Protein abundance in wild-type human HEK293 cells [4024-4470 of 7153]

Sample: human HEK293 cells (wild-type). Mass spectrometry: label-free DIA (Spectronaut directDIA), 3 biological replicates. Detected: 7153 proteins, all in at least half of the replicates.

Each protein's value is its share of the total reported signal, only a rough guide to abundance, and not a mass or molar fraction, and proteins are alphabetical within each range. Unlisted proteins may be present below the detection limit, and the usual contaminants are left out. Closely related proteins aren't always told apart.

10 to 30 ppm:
AACS (Acetoacetyl-CoA synthetase); ABCF3 (ATP-binding cassette sub-family F member 3); ABL2 (Tyrosine-protein kinase ABL2); ABR (Active breakpoint cluster region-related protein); ACAD11 (Acyl-CoA dehydrogenase family member 11); ACSS1 (Acetyl-coenzyme A synthetase 2-like, mitochondrial); ACTR6 (Actin-related protein 6); AFF4 (AF4/FMR2 family member 4); AGO2 (Protein argonaute-2); AGPAT5 (1-acyl-sn-glycerol-3-phosphate acyltransferase epsilon); AHCYL1 (S-adenosylhomocysteine hydrolase-like protein 1); ALG1 (Chitobiosyldiphosphodolichol beta-mannosyltransferase); ALG14 (UDP-N-acetylglucosamine transferase subunit ALG14); ALG6 (Dolichyl pyrophosphate Man9GlcNAc2 alpha-1,3-glucosyltransferase); AMDHD2 (N-acetylglucosamine-6-phosphate deacetylase); ANAPC15 (Anaphase-promoting complex subunit 15); ANAPC16 (Anaphase-promoting complex subunit 16); ANAPC4 (Anaphase-promoting complex subunit 4); ANKRD28 (Serine/threonine-protein phosphatase 6 regulatory ankyrin repeat subunit A); ANKRD46 (Ankyrin repeat domain-containing protein 46); ANKZF1 (tRNA endonuclease ANKZF1); ANLN (Anillin); AP3M2 (AP-3 complex subunit mu-2); APOE (Apolipoprotein E); APOL2 (Apolipoprotein L2); APOOL (MICOS complex subunit MIC27); ARG2 (Arginase-2, mitochondrial).
ARID3A (AT-rich interactive domain-containing protein 3A); ARIH2 (E3 ubiquitin-protein ligase ARIH2); ARL1 (ADP-ribosylation factor-like protein 1); ARL15 (ADP-ribosylation factor-like protein 15); ARMCX3 (Armadillo repeat-containing X-linked protein 3); ATAD5 (ATPase family AAA domain-containing protein 5); ATP6V1D (V-type proton ATPase subunit D); ATP7A (Copper-transporting ATPase 1); B4GALT7 (Beta-1,4-galactosyltransferase 7); BCL2L12 (Bcl-2-like protein 12); BCL7A (B-cell CLL/lymphoma 7 protein family member A); BCR (Breakpoint cluster region protein); BET1 (BET1 homolog); BLOC1S3 (Biogenesis of lysosome-related organelles complex 1 subunit 3); BOLA1 (BolA-like protein 1); BOLA3 (BolA-like protein 3); BORCS5 (BLOC-1-related complex subunit 5); BPHL (Serine hydrolase BPHL); BRCC3 (Lys-63-specific deubiquitinase BRCC36); BRPF1 (Peregrin); C11orf68 (UPF0696 protein C11orf68); C1GALT1 (Glycoprotein-N-acetylgalactosamine 3-beta-galactosyltransferase 1); C6orf120 (UPF0669 protein C6orf120); C8orf82 (UPF0598 protein C8orf82); CAMKK2 (Calcium/calmodulin-dependent protein kinase kinase 2); CAND2 (Cullin-associated NEDD8-dissociated protein 2); CANT1 (Soluble calcium-activated nucleotidase 1).
CAV1 (Caveolin-1); CBL (E3 ubiquitin-protein ligase CBL); CBX2 (Chromobox protein homolog 2); CCDC9 (Coiled-coil domain-containing protein 9); CCNA2 (Cyclin-A2); CCZ1B/CCZ1 (Vacuolar fusion protein CCZ1 homolog B); CD58 (Lymphocyte function-associated antigen 3); CDC42EP1 (Cdc42 effector protein 1); CDC42EP4 (Cdc42 effector protein 4); CDCA7L (Cell division cycle-associated 7-like protein); CDH1 (Cadherin-1); CDIPT (CDP-diacylglycerol--inositol 3-phosphatidyltransferase); CDK6 (Cyclin-dependent kinase 6); CDYL (Chromodomain Y-like protein); CEBPZOS (Protein CEBPZOS); CEP131 (Centrosomal protein of 131 kDa); CERS1 (Ceramide synthase 1); CERT1 (Ceramide transfer protein); CHEK1 (Serine/threonine-protein kinase Chk1); CHMP4C (Charged multivesicular body protein 4c); CHPT1 (Cholinephosphotransferase 1); CKS1B (Cyclin-dependent kinases regulatory subunit 1); CLCN5 (H(+)/Cl(-) exchange transporter 5); CLN5 (Bis(monoacylglycero)phosphate synthase CLN5); CLP1 (Polyribonucleotide 5'-hydroxyl-kinase Clp1); CLU (Clusterin); CMBL (Carboxymethylenebutenolidase homolog).
CMSS1 (Protein CMSS1); CNOT8 (CCR4-NOT transcription complex subunit 8); COCH (Cochlin); COL4A2 (Collagen alpha-2(IV) chain); COMMD1 (COMM domain-containing protein 1); COMMD9 (COMM domain-containing protein 9); COX6A1 (Cytochrome c oxidase subunit 6A1, mitochondrial); CPPED1 (Serine/threonine-protein phosphatase CPPED1); CRELD2 (Protein disulfide isomerase CRELD2); CROCC (Rootletin); CTDSP1 (Carboxy-terminal domain RNA polymerase II polypeptide A small phosphatase 1); CTU2 (Cytoplasmic tRNA 2-thiolation protein 2); CUX2 (Homeobox protein cut-like 2); DAXX (Death domain-associated protein 6); DDA1 (DET1- and DDB1-associated protein 1); DDX19B (ATP-dependent RNA helicase DDX19B); DDX55 (ATP-dependent RNA helicase DDX55); DERA (Deoxyribose-phosphate aldolase); DERPC (Decreased expression in renal and prostate cancer protein); DESI2 (Deubiquitinase DESI2); DHRS2 (Dehydrogenase/reductase SDR family member 2, mitochondrial); DIP2C (Disco-interacting protein 2 homolog C); DNAJC12 (DnaJ homolog subfamily C member 12); DNAJC17 (DnaJ homolog subfamily C member 17); DPH1 (2-(3-amino-3-carboxypropyl)histidine synthase subunit 1); DPH5 (Diphthine methyl ester synthase); DYNLT1 (Dynein light chain Tctex-type 1).
DYRK1A (Dual specificity tyrosine-phosphorylation-regulated kinase 1A); EBF3 (Transcription factor COE3); EFR3B (Protein EFR3 homolog B); EGLN1 (Egl nine homolog 1); EHBP1 (EH domain-binding protein 1); EID2 (EP300-interacting inhibitor of differentiation 2); ELOVL4 (Very long chain fatty acid elongase 4); ELOVL7 (Very long chain fatty acid elongase 7); EMB (Embigin); EML1 (Echinoderm microtubule-associated protein-like 1); ENPP4 (Bis(5'-adenosyl)-triphosphatase ENPP4); EP400 (E1A-binding protein p400); EPN2 (Epsin-2); ERAP1 (Endoplasmic reticulum aminopeptidase 1); ERCC6L (DNA excision repair protein ERCC-6-like); EXOC1 (Exocyst complex component 1); EZH2 (Histone-lysine N-methyltransferase EZH2); FAM120B (Constitutive coactivator of peroxisome proliferator-activated receptor gamma); FAM20B (Glycosaminoglycan xylosylkinase); FAM32A (Protein FAM32A); FBXL20 (F-box/LRR-repeat protein 20); FBXO17 (F-box only protein 17); FHOD1 (FH1/FH2 domain-containing protein 1); FKBP7 (Peptidyl-prolyl cis-trans isomerase FKBP7); FLVCR1 (Choline/ethanolamine transporter FLVCR1); FOXRED2 (FAD-dependent oxidoreductase domain-containing protein 2); FYN (Tyrosine-protein kinase Fyn).
GAK (Cyclin-G-associated kinase); GATA6 (Transcription factor GATA-6); GATD1 (Glutamine amidotransferase-like class 1 domain-containing protein 1); GEMIN7 (Gem-associated protein 7); GGT7 (Glutathione hydrolase 7); GLB1L2 (Beta-galactosidase-1-like protein 2); GLMN (Glomulin); GOLGA2 (Golgin subfamily A member 2); GOLGA4 (Golgin subfamily A member 4); GON7 (EKC/KEOPS complex subunit GON7); GPC1 (Glypican-1); GRK6 (G protein-coupled receptor kinase 6); GUF1 (Translation factor GUF1, mitochondrial); H6PD (GDH/6PGL endoplasmic bifunctional protein); HAUS1 (HAUS augmin-like complex subunit 1); HAUS4 (HAUS augmin-like complex subunit 4); HAUS5 (HAUS augmin-like complex subunit 5); HOOK3 (Protein Hook homolog 3); HPS6 (BLOC-2 complex member HPS6); HYCC1 (Hyccin); IKBKG (NF-kappa-B essential modulator); IL6ST (Interleukin-6 receptor subunit beta); ING2 (Inhibitor of growth protein 2); INTS10 (Integrator complex subunit 10); INTS2 (Integrator complex subunit 2); INTS3 (Integrator complex subunit 3); INTS4 (Integrator complex subunit 4).
INTS5 (Integrator complex subunit 5); IRAK1 (Interleukin-1 receptor-associated kinase 1); IRF3 (Interferon regulatory factor 3); ISCU (Iron-sulfur cluster assembly enzyme ISCU); ISG20L2 (Interferon-stimulated 20 kDa exonuclease-like 2); ITGA4 (Integrin alpha-4); ITPK1 (Inositol-tetrakisphosphate 1-kinase); JAK1 (Tyrosine-protein kinase JAK1); JUN (Transcription factor Jun); KDM1B (Lysine-specific histone demethylase 2); KIDINS220 (Kinase D-interacting substrate of 220 kDa); KIF18B (Kinesin-like protein KIF18B); KIF21A (Kinesin-like protein KIF21A); KIF3A (Kinesin-like protein KIF3A); KIF7 (Kinesin-like protein KIF7); KLC3 (Kinesin light chain 3); KMT2C (Histone-lysine N-methyltransferase 2C); KNL1 (Outer kinetochore KNL1 complex subunit KNL1); L3MBTL3 (Lethal(3)malignant brain tumor-like protein 3); LAMTOR2 (Ragulator complex protein LAMTOR2); LAPTM4B (Lysosomal-associated transmembrane protein 4B); LCMT1 (Leucine carboxyl methyltransferase 1); LGALS1 (Galectin-1); LMCD1 (LIM and cysteine-rich domains protein 1); LPGAT1 (Acyl-CoA:lysophosphatidylglycerol acyltransferase 1); MACO1 (Macoilin); MAD2L2 (Mitotic spindle assembly checkpoint protein MAD2B).
MAEA (E3 ubiquitin-protein transferase MAEA); MAN2A1 (Alpha-mannosidase 2); MANBA (Beta-mannosidase); MAP4K5 (Mitogen-activated protein kinase kinase kinase kinase 5); MAP7D3 (MAP7 domain-containing protein 3); MARK1 (Serine/threonine-protein kinase MARK1); MARK3 (MAP/microtubule affinity-regulating kinase 3); MAST2 (Microtubule-associated serine/threonine-protein kinase 2); MBD3 (Methyl-CpG-binding domain protein 3); MCM3AP (Germinal-center associated nuclear protein); MDP1 (Magnesium-dependent phosphatase 1); MECR (Enoyl-[acyl-carrier-protein] reductase, mitochondrial); MED11 (Mediator of RNA polymerase II transcription subunit 11); MED17 (Mediator of RNA polymerase II transcription subunit 17); MED20 (Mediator of RNA polymerase II transcription subunit 20); MED4 (Mediator of RNA polymerase II transcription subunit 4); METTL15 (12S rRNA N(4)-cytidine methyltransferase METTL15); METTL17 (Ribosome assembly protein METTL17, mitochondrial); METTL2B (tRNA N(3)-cytidine methyltransferase METTL2B); MFN1 (Mitofusin-1); MIB1 (E3 ubiquitin-protein ligase MIB1); MICAL3 ([F-actin]-monooxygenase MICAL3); MICU1 (Calcium uptake protein 1, mitochondrial); MIS12 (Protein MIS12 homolog); MOCS2 (Molybdopterin synthase catalytic subunit); MPDZ (Multiple PDZ domain protein); MPHOSPH6 (M-phase phosphoprotein 6).
MRPL20 (Large ribosomal subunit protein bL20m); MRPL30 (Large ribosomal subunit protein uL30m); MRPS17 (Small ribosomal subunit protein uS17m); MSL3 (MSL complex subunit 3); MT-CYB (Cytochrome b); MT-ND1 (NADH-ubiquinone oxidoreductase chain 1); MT-ND4 (NADH-ubiquinone oxidoreductase chain 4); MT-ND5 (NADH-ubiquinone oxidoreductase chain 5); MTARC2 (Mitochondrial amidoxime reducing component 2); MTFR1L (Mitochondrial fission regulator 1-like); MTG1 (Mitochondrial ribosome-associated GTPase 1); MUL1 (Mitochondrial ubiquitin ligase activator of NFKB 1); MVD (Diphosphomevalonate decarboxylase); MYO5A (Unconventional myosin-Va); MYOM1 (Myomesin-1); NAA16 (N-alpha-acetyltransferase 16, NatA auxiliary subunit); NAA30 (N-alpha-acetyltransferase 30); NAGLU (Alpha-N-acetylglucosaminidase); NAPB (Beta-soluble NSF attachment protein); NBAS (NBAS subunit of NRZ tethering complex); NCEH1 (Neutral cholesterol ester hydrolase 1); NCK2 (Cytoplasmic protein NCK2); NCOA6 (Nuclear receptor coactivator 6); NCOR1 (Nuclear receptor corepressor 1); NEK7 (Serine/threonine-protein kinase Nek7); NFIB (Nuclear factor 1 B-type); NFKBIB (NF-kappa-B inhibitor beta).
NIBAN1 (Protein Niban 1); NKX2-4 (Homeobox protein Nkx-2.4); NME6 (Nucleoside diphosphate kinase 6); NME7 (Nucleoside diphosphate kinase homolog 7); NMT2 (Glycylpeptide N-tetradecanoyltransferase 2); NOP9 (Nucleolar protein 9); NRCAM (Neuronal cell adhesion molecule); NSD1 (Histone-lysine N-methyltransferase, H3 lysine-36 specific); NSD2 (Histone-lysine N-methyltransferase NSD2); NSL1 (Kinetochore-associated protein NSL1 homolog); NSUN5 (28S rRNA (cytosine-C(5))-methyltransferase); NT5DC3 (5'-nucleotidase domain-containing protein 3); NUSAP1 (Nucleolar and spindle-associated protein 1); NXT1 (NTF2-related export protein 1); OBSL1 (Obscurin-like protein 1); OCIAD2 (OCIA domain-containing protein 2); OXR1 (Oxidation resistance protein 1); PALM2AKAP2 (PALM2-AKAP2 fusion protein); PARD6B (Partitioning defective 6 homolog beta); PBXIP1 (Pre-B-cell leukemia transcription factor-interacting protein 1); PCGF6 (Polycomb group RING finger protein 6); PCYT1B (Choline-phosphate cytidylyltransferase B); PDE6D (Retinal rod rhodopsin-sensitive cGMP 3',5'-cyclic phosphodiesterase subunit delta); PDPR (Pyruvate dehydrogenase phosphatase regulatory subunit, mitochondrial); PEX11B (Peroxisomal membrane protein 11B); PEX3 (Peroxisomal biogenesis factor 3); PEX6 (Peroxisomal ATPase PEX6).
PHC1 (Polyhomeotic-like protein 1); PHC2 (Polyhomeotic-like protein 2); PHF2 (Lysine-specific demethylase PHF2); PINX1 (PIN2/TERF1-interacting telomerase inhibitor 1); PIP4K2A (Phosphatidylinositol 5-phosphate 4-kinase type-2 alpha); PIP5K1A (Phosphatidylinositol 4-phosphate 5-kinase type-1 alpha); PLA2G15 (Lysosomal phospholipase A and acyltransferase); PLD6 (Mitochondrial cardiolipin hydrolase); POFUT2 (GDP-fucose protein O-fucosyltransferase 2); POLD3 (DNA polymerase delta subunit 3); POLR3B (DNA-directed RNA polymerase III subunit RPC2); POU2F1 (POU domain, class 2, transcription factor 1); PPM1A (Protein phosphatase 1A); PPM1B (Protein phosphatase 1B); PPP2R5A (Serine/threonine-protein phosphatase 2A 56 kDa regulatory subunit alpha isoform); PRKAA2 (5'-AMP-activated protein kinase catalytic subunit alpha-2); PRKCD (Protein kinase C delta type); PRORP (Mitochondrial ribonuclease P catalytic subunit); PROSER2 (Proline and serine-rich protein 2); PRUNE1 (Exopolyphosphatase PRUNE1); PRXL2B (Prostamide/prostaglandin F synthase); PSME3IP1 (PSME3-interacting protein); PSMG3 (Proteasome assembly chaperone 3); PTER (N-acetyltaurine hydrolase); PTGR2 (Prostaglandin reductase 2); PTK2 (Focal adhesion kinase 1); PTPN23 (Tyrosine-protein phosphatase non-receptor type 23).
PUM2 (Pumilio homolog 2); QDPR (Dihydropteridine reductase); QPCTL (Glutaminyl-peptide cyclotransferase-like protein); QRICH1 (Transcriptional regulator QRICH1); QTRT2 (Queuine tRNA-ribosyltransferase accessory subunit 2); RAB27A (Ras-related protein Rab-27A); RAB31 (Ras-related protein Rab-31); RAB32 (Ras-related protein Rab-32); RAB33B (Ras-related protein Rab-33B); RAB34 (Ras-related protein Rab-34); RABEP2 (Rab GTPase-binding effector protein 2); RABGEF1 (Rab5 GDP/GTP exchange factor); RADX (RPA-related protein RADX); RAF1 (RAF proto-oncogene serine/threonine-protein kinase); RAP1GDS1 (Rap1 GTPase-GDP dissociation stimulator 1); RAP2B (Ras-related protein Rap-2b); RARS2 (Probable arginine--tRNA ligase, mitochondrial); RBM5 (RNA-binding protein 5); RBMXL1 (RNA binding motif protein, X-linked-like-1); RCC1L (RCC1-like G exchanging factor-like protein); RCOR2 (REST corepressor 2); RFLNB (Refilin-B); RIOX2 (Ribosomal oxygenase 2); RNASEH2B (Ribonuclease H2 subunit B); RNF149 (E3 ubiquitin-protein ligase RNF149); RNGTT (mRNA-capping enzyme); RPP30 (Ribonuclease P protein subunit p30).
RPS6KA2 (Ribosomal protein S6 kinase alpha-2); RRAGD (Ras-related GTP-binding protein D); RREB1 (Ras-responsive element-binding protein 1); SAT2 (Thialysine N-epsilon-acetyltransferase); SATB1 (DNA-binding protein SATB1); SATB2 (DNA-binding protein SATB2); SCFD2 (Sec1 family domain-containing protein 2); SCOC (Short coiled-coil protein); SDC2 (Syndecan-2); SDHAF2 (Succinate dehydrogenase assembly factor 2, mitochondrial); SDHAF4 (Succinate dehydrogenase assembly factor 4, mitochondrial); SDR39U1 (Epimerase family protein SDR39U1); SEC62 (Translocation protein SEC62); SELENBP1 (Methanethiol oxidase); SELENON (Selenoprotein N); SETD2 (Histone-lysine N-methyltransferase SETD2); SETD7 (Histone-lysine N-methyltransferase SETD7); SH3BGRL2 (SH3 domain-binding glutamic acid-rich-like protein 2); SIPA1L3 (Signal-induced proliferation-associated 1-like protein 3); SIRT1 (NAD-dependent protein deacetylase sirtuin-1); SLC16A2 (Monocarboxylate transporter 8); SLC18B1 (MFS-type transporter SLC18B1); SLC30A7 (Zinc transporter 7); SLC30A9 (Proton-coupled zinc antiporter SLC30A9, mitochondrial); SLC33A1 (Acetyl-coenzyme A transporter 1); SLC39A14 (Metal cation symporter ZIP14); SLC39A3 (Zinc transporter ZIP3).
SLC39A6 (Zinc transporter ZIP6); SLC44A1 (Choline transporter-like protein 1); SLC49A4 (Solute carrier family 49 member 4); SLC7A6OS (Probable RNA polymerase II nuclear localization protein SLC7A6OS); SMAD5 (Mothers against decapentaplegic homolog 5); SMDT1 (Essential MCU regulator, mitochondrial); SMG8 (Nonsense-mediated mRNA decay factor SMG8); SMG9 (Nonsense-mediated mRNA decay factor SMG9); SMIM12 (Small integral membrane protein 12); SNIP1 (Smad nuclear-interacting protein 1); SNRNP27 (U4/U6.U5 small nuclear ribonucleoprotein 27 kDa protein); SNTA1 (Alpha-1-syntrophin); SNX18 (Sorting nexin-18); SREK1 (Splicing regulatory glutamine/lysine-rich protein 1); SRXN1 (Sulfiredoxin-1); SSBP3 (Single-stranded DNA-binding protein 3); STARD7 (StAR-related lipid transfer protein 7, mitochondrial); STAT5A (Signal transducer and activator of transcription 5A); STX5 (Syntaxin-5); STXBP1 (Syntaxin-binding protein 1); SUDS3 (Sin3 histone deacetylase corepressor complex component SDS3); SUPT7L (STAGA complex 65 subunit gamma); SURF1 (Surfeit locus protein 1); SUV39H2 (Histone-lysine N-methyltransferase SUV39H2); SV2A (Synaptic vesicle glycoprotein 2A); TAF8 (Transcription initiation factor TFIID subunit 8); TAP2 (Antigen peptide transporter 2).
TARS3 (Threonine--tRNA ligase 2, cytoplasmic); TBC1D13 (TBC1 domain family member 13); TBC1D17 (TBC1 domain family member 17); TBC1D23 (TBC1 domain family member 23); TBC1D24 (TBC1 domain family member 24); TCEAL4 (Transcription elongation factor A protein-like 4); TDP1 (Tyrosyl-DNA phosphodiesterase 1); TEAD1 (Transcriptional enhancer factor TEF-1); TERF2 (Telomeric repeat-binding factor 2); TFB2M (Dimethyladenosine transferase 2, mitochondrial); THUMPD3 (tRNA (guanine(6)-N(2))-methyltransferase THUMP3); TIMM29 (Mitochondrial import inner membrane translocase subunit Tim29); TIMM8A (Mitochondrial import inner membrane translocase subunit Tim8 A); TMEM106B (Transmembrane protein 106B); TMEM126B (Complex I assembly factor TMEM126B, mitochondrial); TMEM177 (Transmembrane protein 177); TMEM223 (Transmembrane protein 223); TMEM70 (Transmembrane protein 70, mitochondrial); TMEM87A (Transmembrane protein 87A); TMUB2 (Transmembrane and ubiquitin-like domain-containing protein 2); TNIP1 (TNFAIP3-interacting protein 1); TOM1L2 (TOM1-like protein 2); TOR1B (Torsin-1B); TPRKB (EKC/KEOPS complex subunit TPRKB); TRAM1 (Translocating chain-associated membrane protein 1); TRAPPC1 (Trafficking protein particle complex subunit 1); TRAPPC5 (Trafficking protein particle complex subunit 5).
TRIM26 (Tripartite motif-containing protein 26); TRIM33 (E3 ubiquitin-protein ligase TRIM33); TRMT5 (tRNA (guanine(37)-N(1))-methyltransferase); TSC22D1 (TSC22 domain family protein 1); TTC9C (Tetratricopeptide repeat protein 9C); TUBGCP3 (Gamma-tubulin complex component 3); TXNRD2 (Thioredoxin reductase 2, mitochondrial); TYSND1 (Peroxisomal leader peptide-processing protease); UBE2H (Ubiquitin-conjugating enzyme E2 H); UBE4B (Ubiquitin conjugation factor E4 B); UBL7 (Ubiquitin-like protein 7); UBR5 (E3 ubiquitin-protein ligase UBR5); UBTD2 (Ubiquitin domain-containing protein 2); UGCG (Ceramide glucosyltransferase); UQCC4 (Ubiquinol-cytochrome c reductase complex assembly factor 4); USE1 (Vesicle transport protein USE1); USP47 (Ubiquitin carboxyl-terminal hydrolase 47); USP48 (Ubiquitin carboxyl-terminal hydrolase 48); USP8 (Ubiquitin carboxyl-terminal hydrolase 8); VPS13C (Intermembrane lipid transfer protein VPS13C); VPS26B (Vacuolar protein sorting-associated protein 26B); VPS28 (Vacuolar protein sorting-associated protein 28 homolog); VPS36 (Vacuolar protein-sorting-associated protein 36); VPS51 (Vacuolar protein sorting-associated protein 51 homolog); VRK3 (Serine/threonine-protein kinase VRK3); WASF1 (Actin-binding protein WASF1); WASH3P/WASH2P (Putative WAS protein family homolog 3).
WASHC2A (WASH complex subunit 2A); WDR45B (WD repeat domain phosphoinositide-interacting protein 3); WFS1 (Wolframin); WIPF2 (WAS/WASL-interacting protein family member 2); XPC (DNA repair protein complementing XP-C cells); XRCC4 (DNA repair protein XRCC4); YBEY (Endoribonuclease YbeY); YIPF1 (Protein YIPF1); YIPF3 (Protein YIPF3); YJU2 (Splicing factor YJU2); ZBTB33 (Transcriptional regulator Kaiso); ZC3HC1 (Zinc finger C3HC-type protein 1); ZCCHC3 (Zinc finger CCHC domain-containing protein 3); ZNF444 (Zinc finger protein 444); ZNF622 (Cytoplasmic 60S subunit biogenesis factor ZNF622).